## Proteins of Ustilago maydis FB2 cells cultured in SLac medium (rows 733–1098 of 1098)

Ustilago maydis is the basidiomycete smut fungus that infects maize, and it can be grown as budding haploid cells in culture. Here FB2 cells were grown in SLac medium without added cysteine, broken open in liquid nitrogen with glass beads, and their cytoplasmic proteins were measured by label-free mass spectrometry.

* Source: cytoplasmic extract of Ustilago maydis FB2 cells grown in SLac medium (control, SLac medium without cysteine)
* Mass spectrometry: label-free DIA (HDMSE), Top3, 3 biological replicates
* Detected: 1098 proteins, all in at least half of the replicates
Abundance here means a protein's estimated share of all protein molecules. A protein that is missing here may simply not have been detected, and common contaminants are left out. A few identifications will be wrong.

733. UMAG_02396 Endoplasmic reticulum transmembrane protein	140 ppm
734. UMAG_10735 2-oxoisovalerate dehydrogenase subunit alpha	130 ppm
735. UMAG_04081 GST N-terminal domain-containing protein	130 ppm
736. UMAG_04787 Aromatic amino acid beta-eliminating lyase/threonine aldolase domain-containing protein	130 ppm
737. UMAG_05131 Putative Acetoacetyl-CoA synthetase	130 ppm
738. UMAG_11985 TPM2-tropomyosin	130 ppm
739. UMAG_10904 adenine phosphoribosyltransferase	130 ppm
740. UMAG_04167 Putative vacuolar ATP synthase subunit D	130 ppm
741. UMAG_01753 Putative glycerol 2-dehydrogenase (NADP(+))	130 ppm
742. UMAG_00079 NAD-dependent epimerase/dehydratase domain-containing protein	130 ppm
743. UMAG_03411 Endo-1,4-beta-xylanase UM03411	130 ppm
744. UMAG_04400 Putative protease B	130 ppm
745. UMAG_05597 Mitochondrial group I intron splicing factor CCM1	130 ppm
746. UMAG_04442 asparagine--tRNA ligase	130 ppm
747. UMAG_04480 Enoyl reductase (ER) domain-containing protein	120 ppm
748. UMAG_11659 Putative AMP-binding protein	120 ppm
749. UMAG_03942 Glycosyl hydrolase family 63 C-terminal domain-containing protein	120 ppm
750. UMAG_11495 Uncharacterized protein	120 ppm
751. ROW2 Appressorium protein ROW2	120 ppm
752. UMAG_10444 Putative nitrilase	120 ppm
753. UMAG_01782 Peroxisomal membrane protein PMP47B	120 ppm
754. TSF1 Elongation factor Ts, mitochondrial	120 ppm
755. UMAG_05100 RPEL repeat protein	120 ppm
756. UMAG_10129 protein-synthesizing GTPase	120 ppm
757. UMAG_11265 Putative actin-related protein 3	120 ppm
758. UMAG_02750 Inositol-1-monophosphatase	120 ppm
759. UMAG_01101 Putative prefoldin subunit 5	120 ppm
760. UMAG_00898 Putative AAA family ATPase	120 ppm
761. UMAG_03239 Acetolactate synthase	120 ppm
762. UMAG_11278 Putative phosphate transport protein	120 ppm
763. UMAG_00111 Membrane protein_ peroxisomal	120 ppm
764. UMAG_06140 EF-hand domain-containing protein	120 ppm
765. UMAG_03199 glutamine--fructose-6-phosphate transaminase (isomerizing)	120 ppm
766. UMAG_05357 SSZ1-regulator protein involved in pleiotropic drug resistance	120 ppm
767. UMAG_06448 40S ribosomal protein S25	120 ppm
768. UMAG_03865 Putative Rab family GTPase SEC4	120 ppm
769. UMAG_06034 Methionine aminopeptidase 2	120 ppm
770. UMAG_04594 Tim44-like domain-containing protein	110 ppm
771. UMAG_11561 Ribosomal L28e/Mak16 domain-containing protein	110 ppm
772. UMAG_02792 Tryptophan synthase beta chain-like PALP domain-containing protein	110 ppm
773. UMAG_10732 Gfo/Idh/MocA-like oxidoreductase N-terminal domain-containing protein	110 ppm
774. UMAG_02684 Putative 26S proteasome non-atpase regulatory subunit Rpn6	110 ppm
775. UMAG_11578 Proteasome subunit alpha type	110 ppm
776. UMAG_06067 T-complex protein 1 subunit gamma	110 ppm
777. UMAG_05570 Uncharacterized protein	110 ppm
778. UMAG_10907 Putative E2 ubiquitin-conjugating protein MMS2	110 ppm
779. UMAG_11031 Uncharacterized protein	110 ppm
780. UMAG_10372 RNase III domain-containing protein	110 ppm
781. UMAG_05766 Putative tricarboxylate secondary active transmembrane transporter	110 ppm, seen in 2 of 3
782. UMAG_05450 AMP-dependent synthetase/ligase domain-containing protein	110 ppm
783. UMAG_00986 Small G-protein Ras1 from Ustilago maydis	110 ppm
784. UMAG_05503 ATPase V1 complex subunit H C-terminal domain-containing protein	110 ppm
785. UMAG_10308 Arginine biosynthesis bifunctional protein ArgJ, mitochondrial	110 ppm
786. UMAG_11423 Translation machinery associated TMA7	110 ppm
787. UMAG_01883 Thioredoxin-like fold domain-containing protein	110 ppm
788. UMAG_04441 Very-long-chain 3-oxoacyl-CoA reductase	100 ppm
789. UMAG_04000 DNA binding protein Ncp1 from Ustilago maydis	100 ppm
790. UMAG_01799 START domain-containing protein	100 ppm
791. UMAG_04262 Nicotinate-nucleotide pyrophosphorylase [carboxylating]	100 ppm
792. UMAG_12036 Cytochrome c oxidase assembly factor 3	100 ppm
793. UMAG_02782 V-type proton ATPase subunit	100 ppm
794. UMAG_15040 arginine--tRNA ligase	100 ppm
795. UMAG_06505 Uncharacterized protein	100 ppm
796. UMAG_04541 Rhodanese domain-containing protein	100 ppm
797. UMAG_11696 MSP domain-containing protein	100 ppm
798. UMAG_05283 BAR domain-containing protein	100 ppm
799. UMAG_05470 Hsp90 chaperone protein kinase-targeting subunit	100 ppm
800. UMAG_01275 Proteasome subunit beta	100 ppm
801. UMAG_11095 valine--tRNA ligase	100 ppm
802. UMAG_00555 Glycerol-3-phosphate dehydrogenase	100 ppm
803. UMAG_01422 Putative Lipase B	99 ppm
804. UMAG_06229 Protein SDA1	99 ppm
805. UMAG_11291 Putative proteasome regulatory particle base subunit RPT4	98 ppm
806. UMAG_01784 Glutathione peroxidase	98 ppm
807. UMAG_02375 Putative karyopherin subunit beta-1 (Importin 95)	98 ppm
808. UMAG_05847 Tyrosine--tRNA ligase	98 ppm
809. UMAG_03807 Uncharacterized protein	97 ppm
810. UMAG_05013 polynucleotide adenylyltransferase	97 ppm
811. UMAG_05179 Diphosphomevalonate decarboxylase	96 ppm
812. UMAG_11448 Putative NADH-ubiquinone oxidoreductase	95 ppm
813. UMAG_12026 Methyltransferase type 11 domain-containing protein	95 ppm
814. UMAG_05890 Ribosomal protein S24/S35 mitochondrial conserved domain-containing protein	94 ppm
815. UMAG_11412 Ribosomal 60S subunit protein L43	93 ppm, seen in 2 of 3
816. UMAG_00435 50S ribosomal protein L4	93 ppm
817. UMAG_05740 dihydroxy-acid dehydratase	93 ppm
818. UMAG_10847 NADH dehydrogenase [ubiquinone] 1 alpha subcomplex subunit	92 ppm
819. UMAG_10503 Putative cell division control protein CDC3	92 ppm
820. UMAG_00652 ATP-dependent RNA helicase	92 ppm
821. CYN1 Cyanate hydratase	91 ppm
822. UMAG_12045 Glucosidase 2 subunit beta	91 ppm
823. UMAG_10362 Thiamine-binding protein domain-containing protein	91 ppm
824. UMAG_11997 Zinc finger ZPR1-type domain-containing protein	90 ppm
825. UMAG_01748 RVS167-BAR adaptor protein	90 ppm
826. UMAG_05275 Protein-serine/threonine kinase	90 ppm
827. UMAG_00779 Mitochondrial ribosomal protein YmL8	89 ppm
828. UMAG_01335 Putative glutaryl-CoA dehydrogenase	89 ppm
829. UMAG_01163 A1 cistron-splicing factor AAR2	89 ppm
830. UMAG_11554 Glucose-methanol-choline oxidoreductase N-terminal domain-containing protein	88 ppm
831. UMAG_04176 phenylalanine--tRNA ligase	88 ppm
832. UMAG_06336 GH26 domain-containing protein	87 ppm
833. UMAG_06506 C2H2-type domain-containing protein	87 ppm
834. PRT1 Eukaryotic translation initiation factor 3 subunit B	86 ppm
835. UMAG_01149 Glyoxaloxidase 3 from Ustilago maydis	86 ppm
836. UMAG_05592 ATPase dynein-related AAA domain-containing protein	86 ppm
837. UMAG_01802 Thioredoxin domain-containing protein	85 ppm
838. UMAG_04742 Band 7 domain-containing protein	85 ppm
839. UMAG_00304 anthranilate synthase	85 ppm
840. UMAG_00982 Putative E2 ubiquitin-conjugating protein	84 ppm
841. UMAG_10044 Peptidase M1 leukotriene A4 hydrolase/aminopeptidase C-terminal domain-containing protein	84 ppm
842. UMAG_10447 Histone H1	84 ppm, seen in 2 of 3
843. UMAG_02150 Putative xylitol dehydrogenase	84 ppm
844. NOP58 Nucleolar protein 58	83 ppm
845. UMAG_02167 Alpha/beta hydrolase fold-3 domain-containing protein	83 ppm
846. UMAG_04489 Putative TIM23 complex essential channel-forming subunit	83 ppm
847. UMAG_03873 Putative uracil phosphoribosyltransferase	83 ppm
848. UMAG_10870 Glucose-6-phosphate 1-epimerase	82 ppm
849. UMAG_11348 Selenoprotein O	82 ppm
850. UMAG_04213 Uncharacterized protein	82 ppm
851. UMAG_10753 Stress-response A/B barrel domain-containing protein	81 ppm
852. UMAG_10599 Putative branched-chain alpha-keto acid dehydrogenase subunit e1-beta	80 ppm
853. UMAG_03565 AFG2-ATPase of the CDC48/PAS1/SEC18 (AAA) family	80 ppm
854. UMAG_03858 Imidazole glycerol phosphate synthase hisHF	78 ppm
855. UMAG_12106 tripeptidyl-peptidase II	78 ppm
856. UMAG_10231 Putative 26S proteasome non-atpase regulatory subunit 8	78 ppm
857. UMAG_02632 Putative nudC protein	78 ppm
858. UMAG_01171 4-coumarate-CoA ligase	78 ppm
859. UMAG_02402 Complex 1 LYR protein domain-containing protein	78 ppm
860. UMAG_11408 Cyclase	78 ppm
861. UMAG_11266 Lysophospholipase	77 ppm
862. UMAG_02235 AMP-binding protein	76 ppm
863. UMAG_11923 Putative aconitate hydratase	76 ppm
864. UMAG_10254 AB hydrolase-1 domain-containing protein	75 ppm
865. UMAG_05693 Putative rho GDP dissociation inhibitor	75 ppm
866. UMAG_04767 Prefoldin subunit 2	75 ppm
867. UMAG_03665 aldehyde dehydrogenase (NAD(+))	74 ppm
868. UMAG_00059 Rhodanese domain-containing protein	73 ppm
869. UMAG_05059 Putative 5-aminolevulinic acid synthase	73 ppm
870. UMAG_05228 UV excision repair protein RAD23	72 ppm
871. UMAG_06362 Angio-associated migratory cell protein	71 ppm
872. UMAG_02151 NADP-dependent oxidoreductase domain-containing protein	71 ppm
873. UMAG_10985 homoserine kinase	71 ppm
874. UMAG_04429 Imidazole acetol-phosphate transaminase	71 ppm
875. UMAG_11425 ACT domain-containing protein	70 ppm
876. UMAG_00630 V-type proton ATPase subunit a	70 ppm
877. UMAG_06235 CCT-beta	68 ppm
878. UMAG_05184 PWWP domain-containing protein	68 ppm
879. UMAG_10581 Enoyl reductase (ER) domain-containing protein	68 ppm
880. UMAG_02046 Proteasome subunit alpha type	68 ppm
881. FAL1 ATP-dependent RNA helicase FAL1	67 ppm
882. UMAG_03449 Septin 3	67 ppm
883. UMAG_03015 PITH domain-containing protein	66 ppm
884. UMAG_11241 Aldehyde dehydrogenase	66 ppm
885. UMAG_11831 NADH:ubiquinone oxidoreductase 14 kDa	65 ppm
886. UMAG_04768 Putative fimbrin	65 ppm
887. UMAG_04776 Proteasome subunit alpha type	64 ppm
888. UMAG_03523 Putative aldehyde dehydrogenase	64 ppm
889. UMAG_00037 Rieske domain-containing protein	63 ppm
890. UMAG_05791 Cytochrome P450	63 ppm
891. UMAG_04379 Fe2OG dioxygenase domain-containing protein	63 ppm
892. UMAG_10153 Putative 26S proteasome regulatory subunit Rpn10	61 ppm
893. UMAG_05066 Uncharacterized protein	61 ppm
894. UMAG_01610 DUF4336 domain-containing protein	61 ppm
895. aI7/aI5 Probable intron-encoded endonuclease aI7	61 ppm
896. UMAG_02707 MARVEL domain-containing protein	61 ppm
897. UMAG_11488 Putative COPII component	61 ppm
898. UMAG_10310 pyridoxal kinase	61 ppm
899. UMAG_01370 Thioredoxin domain-containing protein	60 ppm
900. LYS4 Homoaconitase, mitochondrial	60 ppm
901. UMAG_01228 Eukaryotic translation initiation factor 3 subunit L	60 ppm
902. UMAG_04584 Tryptophan synthase	60 ppm
903. UMAG_02258 Putative ATP-binding cassette transporter	60 ppm
904. UMAG_10088 AMP-dependent synthetase/ligase domain-containing protein	59 ppm
905. PYR6 Orotidine 5'-phosphate decarboxylase	59 ppm
906. UMAG_06233 Putative snoRNP complex protein NOP56	59 ppm
907. UMAG_10731 Uncharacterized protein	59 ppm
908. UMAG_01252 Nucleolar GTP-binding protein 1	59 ppm
909. UMAG_10810 Putative proteasome regulatory particle lid subunit RPN11	59 ppm
910. UMAG_04057 Thioester reductase (TE) domain-containing protein	58 ppm
911. UMAG_02340 Ubiquitin carboxyl-terminal hydrolase	58 ppm
912. UMAG_03669 Putative NADH dehydrogenase (Ubiquinone)	58 ppm
913. UMAG_01941 AB hydrolase-1 domain-containing protein	58 ppm
914. UMAG_02001 hydroxymethylglutaryl-CoA lyase	57 ppm
915. SEC13 Protein transport protein SEC13	57 ppm
916. UMAG_10627 Triosephosphate isomerase	56 ppm
917. CLU1 Clustered mitochondria protein homolog	55 ppm
918. UMAG_12005 Proteasome subunit beta	55 ppm
919. UMAG_10097 CTLH domain-containing protein	55 ppm
920. UMAG_06193 RRM domain-containing protein	54 ppm
921. UMAG_03974 Histidine biosynthesis trifunctional protein	54 ppm
922. UMAG_00745 Large ribosomal subunit protein mL49	54 ppm
923. UMAG_11610 Class II aldolase/adducin N-terminal domain-containing protein	53 ppm
924. UMAG_03506 Uncharacterized protein	53 ppm
925. PKAR cAMP-dependent protein kinase regulatory subunit	53 ppm
926. UMAG_05776 cysteine desulfurase	53 ppm
927. UMAG_01881 Oxidoreductase	53 ppm
928. MIA40 Mitochondrial intermembrane space import and assembly protein 40	52 ppm
929. UMAG_10385 3-deoxy-7-phosphoheptulonate synthase	51 ppm
930. UMAG_02476 Coatomer subunit delta	49 ppm
931. UMAG_11078 Cupin 2 conserved barrel domain-containing protein	48 ppm
932. UMAG_03738 Putative ATP dependent RNA helicase	48 ppm
933. UMAG_04703 Phosphomannomutase	48 ppm
934. UMAG_10527 MRP4-mitochondrial ribosomal protein_ small subunit	48 ppm
935. UMAG_05869 Putative carnitine/acyl carnitine carrier	48 ppm
936. UMAG_00688 Peptide hydrolase	48 ppm
937. UMAG_01606 Importin N-terminal domain-containing protein	47 ppm
938. UMAG_01466 Cytochrome b5 heme-binding domain-containing protein	47 ppm
939. HOG1 Mitogen-activated protein kinase HOG1	47 ppm
940. UMAG_02457 Membrane insertase YidC/Oxa/ALB C-terminal domain-containing protein	47 ppm
941. UMAG_10441 Putative SNAP receptor	46 ppm
942. UMAG_10905 Uncharacterized protein	46 ppm
943. UMAG_03417 amidase	46 ppm
944. UMAG_05126 orotate phosphoribosyltransferase	46 ppm
945. UMAG_04605 Uncharacterized protein	46 ppm
946. UMAG_05292 Pep3/Vps18/deep orange domain-containing protein	45 ppm
947. UMAG_05900 Methyltransferase domain-containing protein	45 ppm
948. UMAG_10419 Chitinase	44 ppm
949. UMAG_02376 Multifunctional tryptophan biosynthesis protein	44 ppm
950. UMAG_02007 Inosine triphosphate pyrophosphatase	43 ppm
951. UMAG_04371 Eukaryotic translation initiation factor 2A	43 ppm
952. UMAG_10459 Putative proteasome regulatory particle base subunit RPT3	43 ppm
953. UMAG_11731 Nadh-ubiquinone oxidoreductase 9.5 kDa subunit	43 ppm
954. UMAG_01529 CBS domain-containing protein	43 ppm
955. UMAG_00175 Eukaryotic translation initiation factor 3 subunit F	42 ppm
956. UMAG_15048 AMP-dependent synthetase/ligase domain-containing protein	42 ppm
957. UMAG_10440 Ferrochelatase	42 ppm
958. UMAG_06090 RRM domain-containing protein	42 ppm
959. UMAG_11319 Putative phosphatidylinositol(PI)/phosphatidylcholine(PC) transfer protein	42 ppm
960. HAT2 Histone acetyltransferase type B subunit 2	41 ppm
961. UMAG_10140 Uncharacterized protein	41 ppm
962. UMAG_04611 E3 ubiquitin ligase complex SCF subunit	41 ppm
963. UMAG_04148 Uncharacterized protein	41 ppm
964. UMAG_03504 Nucleoside phosphorylase domain-containing protein	41 ppm
965. UMAG_04134 Putative methionine synthase_ vitamin-b12 independent	40 ppm
966. UMAG_02639 ubiquitinyl hydrolase 1	40 ppm
967. UMAG_03034 Major facilitator superfamily (MFS) profile domain-containing protein	40 ppm
968. UMAG_10975 Asl1-like glycosyl hydrolase catalytic domain-containing protein	40 ppm
969. UMAG_00851 BFR1-Nuclear segregation protein	39 ppm
970. UMAG_01935 Putative methylglutaconyl-coa hydratase	39 ppm
971. UMAG_05122 Major facilitator superfamily (MFS) profile domain-containing protein	39 ppm
972. UMAG_05734 Rho family GTPase RHO1	38 ppm
973. UMAG_05992 ENTH domain-containing protein	38 ppm
974. UMAG_00637 Alpha/beta hydrolase fold-3 domain-containing protein	38 ppm
975. UMAG_10769 Putative potassium channel subunit beta	37 ppm
976. UMAG_03361 Coatomer subunit beta	37 ppm
977. UMAG_03607 Pentafunctional AROM polypeptide	37 ppm
978. UMAG_10708 ACT domain-containing protein	37 ppm
979. UMAG_02859 Putative exportin CRM1	36 ppm
980. UMAG_10487 Putative E2 ubiquitin-conjugating protein	35 ppm
981. RVB2 RuvB-like helicase 2	35 ppm
982. UMAG_04786 26S proteasome regulatory subunit RPN2	35 ppm
983. UMAG_04063 AB hydrolase-1 domain-containing protein	34 ppm
984. UMAG_11309 Coatomer subunit epsilon	34 ppm
985. GET3 ATPase GET3	34 ppm
986. UMAG_10839 Mitochondrial pyruvate carrier	32 ppm
987. UMAG_04793 Survival factor 1	32 ppm
988. UMAG_10665 Acyl-CoA dehydrogenase	32 ppm
989. UMAG_02320 DUF1748-domain-containing protein	32 ppm
990. UMAG_01858 Agmatinase	32 ppm
991. UMAG_00794 Uncharacterized protein	32 ppm
992. UMAG_01614 Uncharacterized protein	31 ppm
993. HHT1/HHT2 Histone H3.1	30 ppm
994. UMAG_02097 Enoyl-CoA hydratase/isomerase domain-containing protein	30 ppm
995. UMAG_00144 FAS1 domain-containing protein	30 ppm, seen in 2 of 3
996. UMAG_06345 Putative cysteine synthase	30 ppm
997. UMAG_00774 Rac1 GTP binding protein	30 ppm
998. UMAG_05893 Uncharacterized protein	29 ppm
999. UMAG_11322 Putative beta-1_3 exoglucanase	29 ppm
1000. UMAG_11445 Uncharacterized protein	28 ppm
1001. UMAG_10615 Putative rab5-like GTPase involved in vacuolar protein sorting	28 ppm
1002. UMAG_10604 DNA damage-binding protein 1	26 ppm
1003. UMAG_10596 Putative aldehyde dehydrogenase	25 ppm
1004. UMAG_05352 Thioredoxin domain-containing protein	25 ppm
1005. UMAG_10825 3-hydroxyacyl-CoA dehydrogenase	25 ppm
1006. UMAG_03949 Putative 4-alpha-glucanotransferase / amylo-1_6-glucosidase (Glycogen-debranching enzyme)	24 ppm
1007. UMAG_01180 Putative casein kinase 2 catalytic subunit CKA2	24 ppm
1008. UMAG_04724 DUF1295-domain-containing protein	23 ppm
1009. NAR1 Nitrate reductase [NADPH]	23 ppm
1010. UMAG_00904 Glucose regulated stress protein_ HSP70-like	23 ppm
1011. UMAG_11392 SnoaL-like domain-containing protein	23 ppm
1012. UMAG_03009 pyridoxal 5'-phosphate synthase	22 ppm
1013. UMAG_00557 alpha-mannosidase	22 ppm
1014. UMAG_00833 Putative proteasome regulatory particle base subunit RPT6	22 ppm
1015. LSM1 U6 snRNA-associated Sm-like protein LSm1	22 ppm
1016. UMAG_11363 Lumazine-binding domain-containing protein	22 ppm
1017. UMAG_02350 Putative chaperonin containing TCP-1 complex subunit CCT6	22 ppm, seen in 2 of 3
1018. UMAG_10128 Sm domain-containing protein	21 ppm
1019. UMAG_03252 Putative 26S proteasome non-ATPase regulatory subunit p58	21 ppm
1020. UMAG_05856 Uncharacterized protein	21 ppm
1021. UMAG_11288 Cytochrome b-c1 complex subunit 8	21 ppm
1022. UMAG_03007 Putative ribosome interacting GTPase	21 ppm
1023. UMAG_10173 Actin-related protein 2/3 complex subunit 4	21 ppm
1024. UMAG_11479 Arp2/3 complex 34 kDa subunit	20 ppm
1025. UMAG_10691 Long-chain-fatty-acid--CoA ligase	20 ppm
1026. UMAG_01783 Inosine/uridine-preferring nucleoside hydrolase domain-containing protein	19 ppm
1027. UMAG_02388 Actin-related protein 2/3 complex subunit 5	19 ppm
1028. UMAG_04220 Chorismate mutase	19 ppm
1029. UMAG_05687 Proteasome subunit alpha type	19 ppm
1030. UMAG_01087 Putative SCF complex member Cullin 1	18 ppm
1031. UMAG_01882 Major facilitator superfamily (MFS) profile domain-containing protein	17 ppm
1032. UMAG_02620 Translocon-associated protein subunit alpha	17 ppm
1033. UMAG_04988 Putativedicarboxylic acid transmembrane transporter	17 ppm
1034. GPA1 Guanine nucleotide-binding protein alpha-1 subunit	16 ppm
1035. UMAG_04726 Phosphoribosylaminoimidazole-succinocarboxamide synthase	16 ppm
1036. UMAG_01123 Elongator complex protein 1	16 ppm
1037. UMAG_01772 Aldose 1-epimerase	16 ppm
1038. UMAG_04659 glycerol kinase	16 ppm
1039. UMAG_06285 carbamoyl-phosphate synthase (glutamine-hydrolyzing)	15 ppm
1040. UMAG_06422 Aminoglycoside phosphotransferase domain-containing protein	15 ppm
1041. UMAG_01177 phenylalanine--tRNA ligase	15 ppm
1042. UMAG_01195 FAD/NAD(P)-binding domain-containing protein	15 ppm
1043. UMAG_03538 Tryptophan amino transferase (Transaminase)	14 ppm
1044. UMAG_03602 Putative Ras-related protein Rab-18	14 ppm
1045. ARP4 Actin-related protein 4	14 ppm
1046. GAR1 H/ACA ribonucleoprotein complex subunit GAR1	14 ppm
1047. UMAG_15022 RRM domain-containing protein	13 ppm, seen in 2 of 3
1048. UMAG_11166 Heparinase II/III family protein	13 ppm
1049. UMAG_15001 Phosphatidylethanolamine N-methyltransferase	12 ppm
1050. UMAG_06065 MTHFR SAM-binding regulatory domain-containing protein	12 ppm
1051. UMAG_02010 Phospho-2-dehydro-3-deoxyheptonate aldolase	12 ppm
1052. UMAG_11130 Thioesterase domain-containing protein	11 ppm
1053. UMAG_10293 Putative fructose-2_6-bisphosphatase	11 ppm, seen in 2 of 3
1054. UMAG_03762 Uncharacterized protein	11 ppm
1055. UMAG_01210 Mitochondrial import receptor subunit TOM20	11 ppm
1056. UMAG_02911 ubiquitinyl hydrolase 1	11 ppm
1057. UMAG_05676 Aminotransferase class I/classII domain-containing protein	10 ppm
1058. UMAG_05509 Uncharacterized protein	10 ppm
1059. UMAG_04417 Coronin	10 ppm
1060. UMAG_00283 2-dehydropantoate 2-reductase	9.3 ppm
1061. UMAG_03080 Serine/threonine-protein phosphatase	8.7 ppm
1062. UMAG_06417 Manganese/iron superoxide dismutase C-terminal domain-containing protein	8.6 ppm
1063. UMAG_00985 Monopolin complex subunit Csm1/Pcs1 C-terminal domain-containing protein	8.4 ppm
1064. UMAG_00622 Putative proteasome regulatory particle base subunit RPT1	8.3 ppm
1065. UMAG_05113 Threonine dehydratase	8 ppm
1066. UMAG_01637 Putative YKT6-SNARE protein for Endoplasmic Reticulum-Golgi transport (Isoform A)	7.7 ppm
1067. UMAG_06098 Extracellular metalloproteinase	7.1 ppm
1068. UMAG_06429 MoaB/Mog domain-containing protein	7.1 ppm
1069. UMAG_02064 V-type proton ATPase subunit F	6.9 ppm
1070. UMAG_00796 Uncharacterized protein	6.8 ppm
1071. UMAG_12002 Serine aminopeptidase S33 domain-containing protein	6.7 ppm
1072. UMAG_11674 (2E_6E)-farnesyl diphosphate synthase	6.5 ppm
1073. UMAG_11165 Pentatricopeptide repeat domain-containing protein	6.2 ppm
1074. UMAG_05769 Dolichyl-diphosphooligosaccharide--protein glycosyltransferase subunit 1	6.2 ppm
1075. HAS1 ATP-dependent RNA helicase HAS1	6.1 ppm
1076. UMAG_04827 Serine/threonine-protein phosphatase	6.1 ppm
1077. UMAG_01966 Acyl-coenzyme A oxidase	6 ppm
1078. TIM50 Mitochondrial import inner membrane translocase subunit TIM50	5.4 ppm
1079. UMAG_02019 chitin deacetylase	5.4 ppm
1080. UMAG_01006 NAD(P)-binding domain-containing protein	5.4 ppm
1081. UMAG_03530 Mitochondrial import inner membrane translocase subunit TIM16	5.3 ppm
1082. UMAG_00685 H/ACA ribonucleoprotein complex subunit CBF5	5 ppm, seen in 2 of 3
1083. opt6 Oligopeptide transporter 6	4.9 ppm, seen in 2 of 3
1084. RVB1 RuvB-like helicase 1	3.7 ppm
1085. UMAG_01962 Galactokinase	3.5 ppm
1086. UMAG_10876 Fumarylacetoacetase-like C-terminal domain-containing protein	3.5 ppm
1087. UMAG_06082 NIPSNAP domain-containing protein	3.4 ppm
1088. UMAG_12175 ER-bound oxygenase mpaB/mpaB'/Rubber oxygenase catalytic domain-containing protein	3.2 ppm
1089. UMAG_04979 CRAL-TRIO domain-containing protein	3.2 ppm
1090. UMAG_02067 MDJ1-heat shock protein	2.7 ppm
1091. UMAG_10663 Putative Rho family GTPase	2.5 ppm
1092. UMAG_10009 Zn(2)-C6 fungal-type domain-containing protein	2.1 ppm
1093. UMAG_11148 Uncharacterized protein	1.2 ppm
1094. UMAG_05600 Putative succinate semialdehyde dehydrogenase	1.1 ppm
1095. KES1 Protein KES1	0.6 ppm, seen in 2 of 3
1096. UMAG_03023 ribonuclease T2	0.53 ppm, seen in 2 of 3
1097. UMAG_03718 Surfeit locus protein 4	0.15 ppm, seen in 2 of 3
1098. UMAG_02575 Enoyl reductase (ER) domain-containing protein	0.051 ppm, seen in 2 of 3